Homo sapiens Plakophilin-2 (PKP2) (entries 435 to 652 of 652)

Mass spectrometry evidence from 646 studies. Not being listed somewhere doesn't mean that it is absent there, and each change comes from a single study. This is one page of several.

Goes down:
- Crohn's disease affected area vs control, in ascending colon biopsies from pediatric patients: 1.9x (n=32)
- ulcerative colitis affected area vs control, in ascending colon biopsies from pediatric patients: 2.2x (n=30)
- BT-549 triple-negative breast cancer cells vs non-tumorigenic MCF-10A cells, in human BT-549 breast cancer cells vs human MCF-10A breast epithelial cells: 96x (n=9)
- primary colorectal carcinoma vs normal adjacent mucosa, in colon tissue of patients with metastatic colorectal cancer: 2.5x (n=4)
- inflamed Crohn's disease vs non-IBD control, in colon mucosa from surgical resections of humans: 1.7x (n=8)
- colorectal cancer vs adenoma, in colorectal carcinoma tissue vs colorectal adenoma tissue: 1.7x (n=30)
- cortical organoids (IDMA medium) vs undifferentiated iPSCs, in 10-week cortical organoids differentiated from human induced pluripotent stem cells vs human induced pluripotent stem cells (UCLiOO017-A-1 line): quantified only in iPSC (n=3)
- Torin plus CK2 inhibitor vs Torin alone, in cultured human cells (FamB set): 1.4x (n=4)
- doxycycline-induced EWSR1-FLI1 knockdown vs untreated, in human EW-22 Ewing sarcoma cells with doxycycline-inducible EWSR1-FLI1 shRNA: 2.2x (n=3)
- invasive carcinoma vs FOXJ1-negative epithelium, in laser-microdissected epithelial cells from human fallopian tube lesions and high-grade serous carcinoma: 2.4x (n=6)
- heat shock vs control, in crude chromatin fraction of human HEK293 cells: 1.6x (n=3)
- OX40L overexpression vs wild type, in human HEK293T cells: 1.5x (n=4)
- HBO1 overexpression vs empty vector, in human HEK293T cells: quantified only in vector control (n=3)
- TSPAN3 overexpression vs CD63 overexpression, in extracellular vesicles from human HEK-293T cells: 1.5x (n=3)
- MG132 vs DMSO in complete medium, in human HEK293T cells: 1.7x (n=4)
- narciclasine (24 h) vs DMSO, in human HMC3 microglial cells: 1.5x (n=3)
- Torin2 (24 h) vs DMSO, in human HMC3 microglial cells: 1.9x (n=3)
- MERS-CoV infection (24 h) vs mock, in human Huh7 hepatoma cells: 1.7x (n=3)
- Ngn2-induced neurons (18 days) vs hiPSCs, in human hiPSC-derived Ngn2-induced neurons vs human hiPSCs: 40x (n=2)
- day 1 vs day 0 of neuronal differentiation, in H9 human embryonic stem cells differentiating into induced neurons by NGN2 induction: 1.7x (n=2)
- day 2 vs day 0 of neuronal differentiation, in H9 human embryonic stem cells differentiating into induced neurons by NGN2 induction: 2.3x (n=2)
- day 4 vs day 0 of neuronal differentiation, in H9 human embryonic stem cells differentiating into induced neurons by NGN2 induction: 3.5x (n=2)
- day 6 vs day 0 of neuronal differentiation, in H9 human embryonic stem cells differentiating into induced neurons by NGN2 induction: 4.4x (n=2); this study has 3 more such comparisons
- day 7 of neuronal induction vs undifferentiated iPSCs, in human iPSC-derived cells carrying doxycycline-inducible NGN2, cultured feeder-free: quantified only in iPSC (n=3)
- day 14 of neuronal induction vs undifferentiated iPSCs, in human iPSC-derived cells carrying doxycycline-inducible NGN2, cultured feeder-free: quantified only in iPSC (n=3)
- iPSC-derived endothelial cells (day 21) vs undifferentiated iPSCs, in human iPSC-derived endothelial cells vs human induced pluripotent stem cells: 3.1x (n=3)
- passage 0 vs day 17 of differentiation, in human induced pluripotent stem cells differentiated into keratinocytes in culture: 3x (n=5)
- day 14 of neuronal differentiation vs undifferentiated iPSCs, in human KOLF2.1J iPSCs differentiated into neurons in culture: quantified only in day 0 (n=5)
- day 1 vs day 0 of doxycycline-induced NGN3 differentiation, in human NGN3-inducible iPSC-derived neurons (NGN3m line) differentiated in culture: 2.1x (n=3)
- day 34 vs day 22 of differentiation, in kidney organoids differentiated from human induced pluripotent stem cells: 4.7x (n=3)
- hepatocellular carcinoma tumor vs adjacent non-tumorous liver, in immune cell-depleted cell pellets (tumor, hepatocyte and stromal cells) from liver tissue of patients with hepatocellular carcinoma: 2x (n=29)
- severe alcohol-related hepatitis vs healthy liver, in RIPA-insoluble protein fraction of human liver tissue: 2.5x (n=11)
- TGF-β1 vs untreated, in human LX-2 hepatic stellate cell line lysates: 1.5x (n=6)
- TGF-β1 (10 days) vs untreated, in human MCF10A cells: 3.3x (n=2)
- MDA-MB-231 triple-negative breast cancer cells vs non-tumorigenic MCF-10A cells, in human MDA-MB-231 breast cancer cells vs human MCF-10A breast epithelial cells: 4.5x (n=9)
- formalin-fixed paraffin-embedded vs fresh frozen preservation, in WHO grade I meningioma tumour tissue from patients: 1.9x (n=8)
- day 21 neural stem cells vs day 0 iPSCs, in 3D neural stem cell spheroids derived from human SBAD2 iPSCs by neural induction vs human SBAD2 induced pluripotent stem cells: quantified only in hiPSC D0 (n=5)
- day 59 duct-like organoids vs day 13 pancreatic progenitors, in pancreatic cells differentiated in vitro from human embryonic stem cell line HUES8: 1.8x (n=3)
- PC3 prostate cancer cells vs benign RWPE-1 cells, both in MEM, in human PC3 prostate cancer cells vs human RWPE-1 benign prostate epithelial cells: 1.5x (n=3)
- doxycycline-induced EWSR1-FLI1 knockdown vs untreated, in human POE Ewing sarcoma cells with doxycycline-inducible EWSR1-FLI1 shRNA: 2x (n=3)
- differentiated vs undifferentiated, wild type, in human SH-SY5Y neuroblastoma cells: 2.8x (n=3)
- doxycycline-induced EWSR1-FLI1 knockdown vs untreated, in human SK-ES-1 Ewing sarcoma cells with doxycycline-inducible EWSR1-FLI1 shRNA: 1.7x (n=3)
- temozolomide for 10 days vs untreated, in human U251 glioblastoma cells under continuous temozolomide treatment: 1.5x (n=5)
- temozolomide for 13 days vs untreated, in human U251 glioblastoma cells under continuous temozolomide treatment: 1.5x (n=5)
- CPSF6 knockdown vs non-silencing control, both at 37 °C, in human U-2 OS osteosarcoma cells: quantified only in control 37 °C (n=4)
- TA shRNA knockdown vs no knockdown, both with doxycycline for 9 days, in human WaGa Merkel cell carcinoma cells: 2x (n=3)
- TA shRNA knockdown vs wild type (10 days), in human WaGa Merkel cell carcinoma cells: 1.9x (n=3)

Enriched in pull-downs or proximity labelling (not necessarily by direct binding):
- SpCas9-Flag pull-down vs negative control pull-down, in anti-FLAG pull-downs from human DU145 cells: quantified only in SpCas9-Flag (n=3)
- HDAC1-FLAG pull-down vs control pull-down, in anti-FLAG pull-downs from human HAP1 cells: 5.2x (n=3)
- UTP4-GFP pull-down vs control, in anti-GFP pull-downs from human HCT116 cells: 2.4x (n=3)
- RPN11-biotin pull-down vs untagged wild-type control, not crosslinked, in streptavidin pull-downs from human HCT116 cells: quantified only in RPN11 bait (n=2)
- GFP-METTL9 pull-down vs GFP alone, in GFP-Trap pull-downs from human HEK-293 T-REx Flp-In cells: 9.2x (n=3)
- SH-SZT2 pull-down (starved) vs SH-GFP pull-down, in anti-Strep pull-downs from human HEK293 Flp-In T-REx cells inducibly expressing SH-tagged bait: quantified only in SZT2 starved (n=6)
- EPHB6-BirA*-FLAG pull-down vs YFP-BirA*-FLAG control, in streptavidin pull-downs from human Flp-In T-REx HEK293 cells expressing BirA* fusion proteins, treated with tetracycline and biotin: 5.6x (n=3)
- SLC12A6 pull-down vs GFP-SH control pull-down, in Strep-Tactin pull-downs from human HEK293 cells with doxycycline-induced tagged protein expression: 8.3x (n=2)
- LYN-miniTurbo pull-down vs GFP-miniTurbo, both DMSO, in streptavidin pull-downs of miniTurbo proximity labelling in human Flp-In T-REx 293 cells: 5.9x (n=3)
- YAP1 antibody IP in parental cells vs YAP1 antibody IP in YAP1 knockout cells, in endogenous immunopurifications from human HEK293A cells: 12x (n=3)
- GFP-TRIB2 pull-down vs GFP alone, in anti-GFP pull-downs from human HEK293T cells transiently expressing GFP-fusion proteins: 11x (n=3)
- APEX2-SEC16A vs APEX2 alone, in TECPR2 mutant cells, in human 293T cells expressing APEX2 alone or APEX2-tagged ER exit site components: 2.1x (n=4)
- APEX2-SEC23A vs APEX2 alone, in TECPR2 mutant cells, in human 293T cells expressing APEX2 alone or APEX2-tagged ER exit site components: 2.6x (n=4)
- APEX2-SEC23B vs APEX2 alone, in TECPR2 mutant cells, in human 293T cells expressing APEX2 alone or APEX2-tagged ER exit site components: 2x (n=4)
- miniTurbo-CSNK1G2 (30 min biotin) vs miniTurbo-V5 alone (60 min biotin), in streptavidin pull-downs from human HEK293T cells: 3x (n=3)
- with hydroxylamine vs without hydroxylamine, in acyl-biotin exchange pull-downs from human HEK293T cells: quantified only in with hydroxylamine (n=2)
- lysosomal APEX2 (LAMP1) vs cytosolic APEX2 (NES), in streptavidin pull-downs of APEX2-biotinylated proteins from human HEK293T cells: 3.4x (n=3)
- Af1521 beads vs empty beads, with wild-type PARP14 expressed, in Af1521 macrodomain pull-downs from human HEK293T cells expressing YFP-PARP14 vs empty control-bead pull-downs from human HEK293T cells expressing YFP-PARP14: 3.5x (n=5, technical repeats)
- Af1521 beads vs empty beads, with macrodomain 1 mutant PARP14 expressed, in Af1521 macrodomain pull-downs from human HEK293T cells expressing YFP-PARP14 vs empty control-bead pull-downs from human HEK293T cells expressing YFP-PARP14: 3.8x (n=5, technical repeats)
- PRICKLE2 miniTurboID vs miniTurboID alone, in streptavidin pull-downs of biotinylated proteins from human HEK293 T-REx cells expressing miniTurboID-V5: 4.2x (n=5)
- PRICKLE3 miniTurboID vs miniTurboID alone, in streptavidin pull-downs of biotinylated proteins from human HEK293 T-REx cells expressing miniTurboID-V5: 4x (n=5)
- HBc-HA pull-down vs empty vector control pull-down, in anti-HA pull-downs from human HepG2-NTCP cells transfected with empty vector or HA-tagged hepatitis B virus core protein: quantified only in HBc-HA (n=3)
- BirA-alpha-catenin pull-down vs BirA empty vector, in streptavidin pull-downs from human HLF hepatocellular carcinoma cells expressing doxycycline-induced BirA-tagged proteins: quantified only in BirA-CTNNA1 (n=3)
- POU5F1B-HA pull-down vs GFP control, in anti-HA pull-downs from human HT29 colorectal cancer cells with doxycycline-induced transgene: 2.1x (n=3)
- AS25 monobody pull-down vs HA4 Y87A control monobody pull-down, in streptavidin pull-downs with biotinylated monobodies from human K562 cell lysate: 3x (n=3)
- D-DAM21 pull-down vs L-DAM21 pull-down, in streptavidin pull-downs with biotinylated monobodies from human K562 cell lysate: 2.4x (n=3)
- miniTurbo-mCherry-p62 proximity labelling vs mCherry-p62 without miniTurbo, in streptavidin pull-downs of biotinylated proteins from human RPE1 cells stably expressing mCherry-p62: 3.6x (n=4)
- YFP-PML pull-down vs wild-type control pull-down, both untreated, in anti-GFP nanobody pull-downs from nuclear extracts of human U2OS cells: 7.7x (n=4)
- YFP-PML pull-down vs wild-type control pull-down, both treated with 1 uM arsenic for 2 h, in anti-GFP nanobody pull-downs from nuclear extracts of human U2OS cells: 7.5x (n=4)
- GFP-VPS4a pull-down vs GFP control pull-down, in anti-GFP pull-downs from human U2OS cells: quantified only in VPS4a bait (n=3)
- ARID1A antibody pull-down vs IgG control, in anti-ARID1A co-immunoprecipitations from human UROtsa urothelial cells: 2.7x (n=3)

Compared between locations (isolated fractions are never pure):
- late vs early endosomes, infected without amphotericin B, in Homo sapiens A549 cells: 2.8x lower (n=3)
- nucleus vs cytoplasm in mock-infected cells, in Homo sapiens cultured cells: 120x higher (n=4)
- cultured fibroblasts vs cultured keratinocytes, in Homo sapiens: quantified only in keratinocytes (n=5)
- exomeres vs extracellular vesicle pellet, 2D culture, in conditioned medium of human DiFi colorectal cancer cells: quantified only in EV pellet 2D (n=3)
- supermeres vs extracellular vesicle pellet, 2D culture, in conditioned medium of human DiFi colorectal cancer cells: 22x lower (n=3)
- heavy EVs vs small EVs, in conditioned medium of human DiFi colorectal cancer cells grown in a 3D hollow-fiber bioreactor: 14x lower (n=4)
- non-vesicular fraction vs small EVs, in conditioned medium of human DiFi colorectal cancer cells grown in a 3D hollow-fiber bioreactor: quantified only in Small EVs (n=4)
- fibroblasts vs iPSCs, in Homo sapiens: 19x lower (n=3)
- foreskin fibroblasts vs H9 embryonic stem cells, in Homo sapiens: 1.6x lower (n=3)
- HBMEC/ciB vs hCMEC/D3 plasma membrane, in Homo sapiens plasma membrane: 3.9x lower (n=3)
- plasma membrane vs crude membrane in hCMEC/D3 cells, in Homo sapiens hCMEC/D3 cells: 1.7x higher (n=3)
- immortalized HCMEC/D3 cells vs primary HBMVEC, in Homo sapiens: 9.8x higher (n=3)
- HCT116 vs HCT15 cells, both with BSA vehicle, in Homo sapiens: 3x lower (n=6)
- nuclear fraction vs cytoplasmic fraction, in Homo sapiens HEK293F cells: 4.6x higher (n=4)
- HepG2 cells vs PH5CH hepatocytes, in Homo sapiens: 1.7x higher (n=3)
- HLE cells vs PH5CH hepatocytes, in Homo sapiens: 3.2x lower (n=3)
- HT-29 cells vs iPSCs, in Homo sapiens: 1.7x higher (n=3)
- hiPS cells vs HEK293 cells, both carrying inducible KRAB-dCas9, in Homo sapiens: 6.5x higher (n=3)
- KURAMOCHI vs OVSAHO cells, in Homo sapiens: 2.6x higher (n=6)
- KURAMOCHI vs CAOV3 cells, in Homo sapiens: 2.1x higher (n=6)
- left atrium vs left ventricle, in human heart tissue biopsies from patients undergoing mitral valve surgery: 1.8x lower (n=3)
- liver sinusoidal endothelial cells vs hepatocytes, in Homo sapiens: quantified only in Hepatocytes (n=3)
- nucleus vs cytosol, in human neural stem cells: 1.6x higher (n=4)
- PC3 vs 22RV1 cells, both vehicle controls in full medium, in Homo sapiens: 3.1x lower (n=2)
- RKO cells vs iPSCs, in Homo sapiens: 2.2x lower (n=3)
- SCC-25 cells vs HSC-6 cells, in Homo sapiens: 2.1x lower (n=3)
- small extracellular vesicles vs cell lysate, in human SW480 colorectal cancer cells: 31x higher (n=3)
- large extracellular vesicles vs cell lysate, in human SW480 colorectal cancer cells: 24x higher (n=3)
- small membrane-bound remnants vs cell lysate, in human SW480 colorectal cancer cells: 7.7x higher (n=3)
- small extracellular vesicles vs cell lysate, in human SW620 colorectal cancer cells: 10x higher (n=3)
- large extracellular vesicles vs cell lysate, in human SW620 colorectal cancer cells: 9.9x higher (n=3)
- small membrane-bound remnants vs cell lysate, in human SW620 colorectal cancer cells: 3.4x higher (n=3)

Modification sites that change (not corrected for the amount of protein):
- S102 phosphorylation (Q99959): Salmonella infection (30 min) vs uninfected, in human HCT116 cells: 2.1x lower (n=3)
- S102 phosphorylation (Q99959): 14H SGK inhibitor vs DMSO, both with IGF1, in human HEK293 cells: 2.1x lower (n=3)
- S102 phosphorylation (Q99959): cisplatin for 24 h vs untreated, V5-CT45 cells, in human OVCAR5 ovarian cancer cells: 2.6x higher (n=4)
- S102 phosphorylation (Q99959): MRTX1257 (72 h) vs DMSO, in human SW837 colorectal cancer cells: 1.6x higher (n=4)
- S131 phosphorylation (Q99959): 4 days vs 0 min of differentiation, in human pluripotent stem cells differentiating into cerebral organoids: 1.5x lower (n=4)
- S131 phosphorylation (Q99959): 8 days vs 0 min of differentiation, in human pluripotent stem cells differentiating into cerebral organoids: 1.6x lower (n=4)
- S132 phosphorylation (Q99959): 4 days vs 0 min of differentiation, in human pluripotent stem cells differentiating into cerebral organoids: 1.4x lower (n=4)
- S135 phosphorylation (Q99959): Salmonella infection (30 min) vs uninfected, in human HCT116 cells: 2x lower (n=3)
- S135 phosphorylation (Q99959): advanced heart failure vs non-failing control, in left ventricle myocardium of adult humans: 2.7x higher (n=8)
- S135 phosphorylation (Q99959): USP7 inhibitor (2 h) vs untreated, in human retinal pigment epithelial cells: 2.1x higher (n=3)
- S135 phosphorylation (Q99959): USP7 inhibitor (4 h) vs untreated, in human retinal pigment epithelial cells: 2.3x higher (n=2)
- S135 phosphorylation (Q99959): DYRK1B-SFB overexpression (doxycycline, 36 h) vs DYRK1B control line, in human RPE1 epithelial cells: 1.9x higher (n=2)
- S135 phosphorylation (Q99959): DYRK1A(WT)-SFB overexpression vs parental, in human RPE-1 retinal pigment epithelial cells: 1.4x higher (n=4)
- S135 phosphorylation (Q99959): kinase-dead DYRK1A(K188R)-SFB vs wild-type DYRK1A-SFB overexpression, in human RPE-1 retinal pigment epithelial cells: 1.6x lower (n=4)
- S151 phosphorylation (Q99959): CT45 siRNA vs control siRNA, carboplatin, in human 59M ovarian cancer cells: 1.8x higher (n=4)
- S151 phosphorylation (Q99959): hydrocortisone (2.75 µM, 48 h) vs vehicle, in human H1944 lung adenocarcinoma cells grown after hormone deprivation: 3.8x higher (n=3)
- S151 phosphorylation (Q99959): doxycycline-induced KRAS G12D vs vehicle, in human iPSC-derived alveolar epithelial type 2 cells carrying doxycycline-inducible KRAS G12D: 1.7x lower (n=4)
- S151 phosphorylation (Q99959): 18 nM carfilzomib (24 h) vs DMSO, in human MM.1S multiple myeloma cells: 5.2x lower (n=3)
- S151 phosphorylation (Q99959): cisplatin for 24 h vs untreated, V5 control cells, in human OVCAR5 ovarian cancer cells: 1.7x higher (n=4)
- S151 phosphorylation (Q99959): cisplatin for 24 h vs untreated, V5-CT45 cells, in human OVCAR5 ovarian cancer cells: 2x higher (n=4)
- S151 phosphorylation (Q99959): USP7 inhibitor (2 h) vs untreated, in human retinal pigment epithelial cells: 1.3x higher (n=3)
- S151 phosphorylation (Q99959): USP7 inhibitor (4 h) vs untreated, in human retinal pigment epithelial cells: 1.4x higher (n=2)
- S151 phosphorylation (Q99959): DYRK1A(WT)-SFB overexpression vs parental, in human RPE-1 retinal pigment epithelial cells: 3x higher (n=4)
- S151 phosphorylation (Q99959): kinase-dead DYRK1A(K188R)-SFB vs wild-type DYRK1A-SFB overexpression, in human RPE-1 retinal pigment epithelial cells: 2.8x lower (n=4)
- S151 phosphorylation (Q99959): 8 days vs 0 min of differentiation, in human pluripotent stem cells differentiating into cerebral organoids: 1.4x higher (n=4)
- S151 phosphorylation (Q99959): LB-100 (4 µM, 12 h) vs untreated, in human SW-480 colorectal adenocarcinoma cells: 1.7x lower (n=4)
- S151 phosphorylation (Q99959): MRTX1257 (72 h) vs DMSO, in human SW837 colorectal cancer cells: 1.6x higher (n=4)
- S151 and/or S154 phosphorylation (Q99959): SP600125 (10 µM, 48 h) vs DMSO, in human U2OS cells: 2x higher (n=3)
- S154 phosphorylation (Q99959): 10% serum (10 min) vs untreated, in human DLD-1 cells: 2.1x lower (n=4)
- S154 phosphorylation (Q99959): z-VAD-FMK added to carfilzomib vs carfilzomib alone, in human MM.1S multiple myeloma cells: 1.8x lower (n=3)
- S154 phosphorylation (Q99959): cisplatin for 24 h vs untreated, V5-CT45 cells, in human OVCAR5 ovarian cancer cells: 4x higher (n=4)
- S154 phosphorylation (Q99959): USP7 inhibitor (2 h) vs untreated, in human retinal pigment epithelial cells: 1.5x higher (n=3)
- S154 phosphorylation (Q99959): USP7 inhibitor (4 h) vs untreated, in human retinal pigment epithelial cells: 1.6x higher (n=2)
- S154 phosphorylation (Q99959): DYRK1B-SFB overexpression (doxycycline, 36 h) vs DYRK1B control line, in human RPE1 epithelial cells: 1.3x higher (n=2)
- S154 phosphorylation (Q99959): DYRK1A(WT)-SFB overexpression vs parental, in human RPE-1 retinal pigment epithelial cells: 3.3x higher (n=4)
- S154 phosphorylation (Q99959): kinase-dead DYRK1A(K188R)-SFB vs wild-type DYRK1A-SFB overexpression, in human RPE-1 retinal pigment epithelial cells: 3.2x lower (n=4)
- S154 phosphorylation (Q99959): MRTX1257 (72 h) vs DMSO, in human SW837 colorectal cancer cells: 1.8x higher (n=4)
- S155 phosphorylation (Q99959): CT45 siRNA vs control siRNA, carboplatin, in human 59M ovarian cancer cells: 1.8x higher (n=4)
- S155 phosphorylation (Q99959): doxycycline-induced KRAS G12D vs vehicle, in human iPSC-derived alveolar epithelial type 2 cells carrying doxycycline-inducible KRAS G12D: 1.8x lower (n=4)
- S155 phosphorylation (Q99959): cisplatin for 24 h vs untreated, V5 control cells, in human OVCAR5 ovarian cancer cells: 2.3x higher (n=4)
- S155 phosphorylation (Q99959): USP7 inhibitor (2 h) vs untreated, in human retinal pigment epithelial cells: 1.5x higher (n=3)
- S155 phosphorylation (Q99959): USP7 inhibitor (4 h) vs untreated, in human retinal pigment epithelial cells: 1.7x higher (n=2)
- S155 phosphorylation (Q99959): DYRK1A(WT)-SFB overexpression vs parental, in human RPE-1 retinal pigment epithelial cells: 3.2x higher (n=4)
- S155 phosphorylation (Q99959): kinase-dead DYRK1A(K188R)-SFB vs wild-type DYRK1A-SFB overexpression, in human RPE-1 retinal pigment epithelial cells: 3.1x lower (n=4)
- S155 phosphorylation (Q99959): MRTX1257 (72 h) vs DMSO, in human SW837 colorectal cancer cells: 1.9x higher (n=4)
- S172 phosphorylation (Q99959): cisplatin for 24 h vs untreated, V5-CT45 cells, in human OVCAR5 ovarian cancer cells: quantified only in CT45 untreated (n=4)
- S183 phosphorylation (Q99959): 10% serum (10 min) vs untreated, in human HaCaT cells: 16x higher (n=4)
- S183 phosphorylation (Q99959): doxycycline-induced KRAS G12D vs vehicle, in human iPSC-derived alveolar epithelial type 2 cells carrying doxycycline-inducible KRAS G12D: 1.4x higher (n=4)
- S183 phosphorylation (Q99959): 8 days vs 0 min of differentiation, in human pluripotent stem cells differentiating into cerebral organoids: 2x higher (n=4)
- S183 phosphorylation (Q99959): LB-100 (4 µM, 12 h) vs untreated, in human SW-480 colorectal adenocarcinoma cells: 1.6x higher (n=4)
- S197 phosphorylation (Q99959): hypoxia and glucose deprivation vs normoxia and glucose-replete, in human 5637 bladder cancer cells: 6.1x higher (n=3)
- S197 phosphorylation (Q99959): LB-100 (4 µM, 12 h) vs untreated, in human SW-480 colorectal adenocarcinoma cells: 2x higher (n=4)
- S225 phosphorylation (Q99959): 10% serum (10 min) vs untreated, in human BT-474 cells: 40x higher (n=4)
- S225 phosphorylation (Q99959): 10% serum (10 min) vs untreated, in human DLD-1 cells: 1.6x higher (n=4)
- S227 phosphorylation (Q99959): 10% serum (10 min) vs untreated, in human DLD-1 cells: 640x lower (n=4)
- S251 phosphorylation (Q99959): CT45 siRNA vs control siRNA, untreated, in human 59M ovarian cancer cells: 1.6x lower (n=4)
- S251 phosphorylation (Q99959): CRP-XL (10 µg/ml, 5 min) vs resting, in washed blood platelets from healthy adult volunteers: 1.3x lower (n=5)
- S251 phosphorylation (Q99959): hydrocortisone (2.75 µM, 48 h) vs vehicle, in human H1944 lung adenocarcinoma cells grown after hormone deprivation: 5.2x higher (n=3)
- S251 phosphorylation (Q99959): advanced heart failure vs non-failing control, in left ventricle myocardium of adult humans: 2.1x higher (n=8)
- S251 phosphorylation (Q99959): z-VAD-FMK added to carfilzomib vs carfilzomib alone, in human MM.1S multiple myeloma cells: 1.9x lower (n=3)
- S251 phosphorylation (Q99959): cisplatin for 24 h vs untreated, V5-CT45 cells, in human OVCAR5 ovarian cancer cells: 1.9x lower (n=4)
- S251 phosphorylation (Q99959): vvDD-IL2 vaccinia virus infection vs mock, in human PANC-1 pancreatic carcinoma cells: 1.8x lower (n=4)
- S251 phosphorylation (Q99959): DYRK1B-SFB overexpression (doxycycline, 36 h) vs DYRK1B control line, in human RPE1 epithelial cells: 2.1x higher (n=2)
- S251 phosphorylation (Q99959): differentiated adipocytes (solvent) vs preadipocytes, in differentiated human SGBS adipocytes at day 12 vs human SGBS preadipocytes: 4.5x higher (n=4)
- S251 phosphorylation (Q99959): 4 days vs 0 min of differentiation, in human pluripotent stem cells differentiating into cerebral organoids: 1.5x lower (n=4)
- S251 phosphorylation (Q99959): 8 days vs 0 min of differentiation, in human pluripotent stem cells differentiating into cerebral organoids: 1.7x lower (n=4)
- S251 phosphorylation (Q99959): LB-100 (4 µM, 12 h) vs untreated, in human SW-480 colorectal adenocarcinoma cells: 1.5x lower (n=4)
- S251 phosphorylation (Q99959): DYRK1A knockdown (doxycycline 72 h) vs same cells without doxycycline, in human U251 glioblastoma cells carrying doxycycline-inducible shRNA: 2.1x lower (n=4)
- S28 phosphorylation (Q99959): 10% serum (10 min) vs untreated, in human DLD-1 cells: 1.5x lower (n=4)
- S286 phosphorylation (Q99959): 10% serum (10 min) vs untreated, in human BT-474 cells: 5.9x lower (n=4)
- S294 phosphorylation (Q99959): hypoxia and glucose deprivation vs normoxia and glucose-replete, in human 5637 bladder cancer cells: 1.7x lower (n=3)
- S294 phosphorylation (Q99959): 10% serum (10 min) vs untreated, in human BT-474 cells: 1.7x lower (n=4)
- S307 phosphorylation (Q99959): 10% serum (10 min) vs untreated, in human HaCaT cells: 4.5x higher (n=4)
- S312 phosphorylation (Q99959): 10% serum (10 min) vs untreated, in human DLD-1 cells: 5x lower (n=4)
- S313 phosphorylation (Q99959): 10% serum (10 min) vs untreated, in human HaCaT cells: 13x higher (n=4)
- S313 phosphorylation (Q99959): DYRK1A(WT)-SFB overexpression vs parental, in human RPE-1 retinal pigment epithelial cells: 2.4x higher (n=4)
- S313 phosphorylation (Q99959): kinase-dead DYRK1A(K188R)-SFB vs wild-type DYRK1A-SFB overexpression, in human RPE-1 retinal pigment epithelial cells: 2.2x lower (n=4)
- S329 phosphorylation (Q99959): hypoxia and glucose deprivation vs normoxia and glucose-replete, in human 5637 bladder cancer cells: 2.4x higher (n=3)
- S329 phosphorylation (Q99959): hydrocortisone (2.75 µM, 48 h) vs vehicle, in human H1944 lung adenocarcinoma cells grown after hormone deprivation: 5.5x higher (n=3)
- S329 phosphorylation (Q99959): Salmonella infection for 2 h vs 30 min, in human HCT116 cells: 1.5x higher (n=3)
- S329 phosphorylation (Q99959): advanced heart failure vs non-failing control, in left ventricle myocardium of adult humans: 3.2x higher (n=8)
- S329 phosphorylation (Q99959): FGF4 (1 h) vs untreated, in human MCF-7 breast cancer cells: 2x lower (n=3)
- S329 phosphorylation (Q99959): 10% serum (10 min) vs untreated, in human MIA PaCa-2 cells: 1.9x lower (n=4)
- S329 phosphorylation (Q99959): 1Ins analog (10 nM, 15 min) vs unstimulated, in human SH-SY5Y neuroblastoma cells, serum-starved for 4 h: 1.9x lower (n=6)
- S650 phosphorylation (Q99959): cisplatin for 24 h vs untreated, V5-CT45 cells, in human OVCAR5 ovarian cancer cells: 3.3x lower (n=4)
- S71 phosphorylation (Q99959): LB-100 (4 µM, 12 h) vs untreated, in human SW-480 colorectal adenocarcinoma cells: 2.8x higher (n=4)
- S82 phosphorylation (Q99959): advanced heart failure vs non-failing control, in left ventricle myocardium of adult humans: 4.5x higher (n=8)
- S82 phosphorylation (Q99959): 18 nM carfilzomib (24 h) vs DMSO, in human MM.1S multiple myeloma cells: 6.9x lower (n=3)
- S82 phosphorylation (Q99959): vvDD-IL2 vaccinia virus infection vs mock, in human PANC-1 pancreatic carcinoma cells: 1.4x lower (n=4)
- S878 phosphorylation (Q99959): USP7 inhibitor (2 h) vs untreated, in human retinal pigment epithelial cells: 1.6x higher (n=3)
- S878 phosphorylation (Q99959): USP7 inhibitor (4 h) vs untreated, in human retinal pigment epithelial cells: 2.3x higher (n=2)
- S878 phosphorylation (Q99959): okadaic acid vs untreated, in human retinal pigment epithelial cells: 1.9x higher (n=3)
- S878 phosphorylation (Q99959): DYRK1A(WT)-SFB overexpression vs parental, in human RPE-1 retinal pigment epithelial cells: 1.6x higher (n=4)
- S878 phosphorylation (Q99959): kinase-dead DYRK1A(K188R)-SFB vs wild-type DYRK1A-SFB overexpression, in human RPE-1 retinal pigment epithelial cells: 1.7x lower (n=4)
- T118 phosphorylation (Q99959): Prostetin (250 nM, 1 h) vs DMSO, both stimulated with bFGF, in human D425 medulloblastoma cells: 1.9x lower (n=3)
- T248 phosphorylation (Q99959): 10% serum (10 min) vs untreated, in human HaCaT cells: 2.1x lower (n=4)
- T263 phosphorylation (Q99959): 10% serum (10 min) vs untreated, in human HepG2 cells: 3.1x higher (n=4)
- T63 phosphorylation (Q99959): Salmonella infection (30 min) vs uninfected, in human HCT116 cells: 1.9x lower (n=3)
- T63 phosphorylation (Q99959): cisplatin for 24 h vs untreated, V5-CT45 cells, in human OVCAR5 ovarian cancer cells: 2.1x higher (n=4)
- Y10 phosphorylation (Q99959): 10% serum (10 min) vs untreated, in human DLD-1 cells: 42x lower (n=4)
- Y10 phosphorylation (Q99959): PTPRK knockout vs wild type, in human MCF10A cells, confluent, 24 h after medium change: 1.7x higher (n=3)
- Y10 phosphotyrosine (Q99959): ETC-159 (56 h) vs vehicle, in orthotopic xenograft tumours of human HPAF-II pancreatic cancer cells in NSG mice: 1.9x higher (n=5)
- Y12 phosphotyrosine (Q99959): ETC-159 (56 h) vs vehicle, in orthotopic xenograft tumours of human HPAF-II pancreatic cancer cells in NSG mice: quantified only in vehicle (n=5)
- Y221 phosphorylation (Q99959): 10% serum (10 min) vs untreated, in human BT-474 cells: 3x lower (n=4)
- Y626 phosphorylation (Q99959): 10% serum (10 min) vs untreated, in human HaCaT cells: 1.6x higher (n=4)
- Y626 phosphotyrosine (Q99959): ETC-159 (56 h) vs vehicle, in orthotopic xenograft tumours of human HPAF-II pancreatic cancer cells in NSG mice: 1.6x lower (n=5)
- Y631 phosphorylation (Q99959): 10% serum (10 min) vs untreated, in human HaCaT cells: 1.9x higher (n=4)
- Y631 phosphorylation (Q99959): advanced heart failure vs non-failing control, in left ventricle myocardium of adult humans: 1.6x lower (n=8)